# SORBS3, Sorbin and SH3 domain containing 3, Chlorocebus sabaeus

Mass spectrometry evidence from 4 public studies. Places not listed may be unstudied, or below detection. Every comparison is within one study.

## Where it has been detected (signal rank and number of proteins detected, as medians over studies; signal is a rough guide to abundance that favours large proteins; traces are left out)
• COS-7 cells  no. 1500 of 7900 (1 study)
• Vero E6 cells  no. 1200 of 5100 (2 studies, 380 to 2100)
• Vero E6 cells (Chlorocebus sabaeus with Severe acute respiratory syndrome coronavirus 2)  no. 1400 of 5300 (2 studies, 440 to 2300)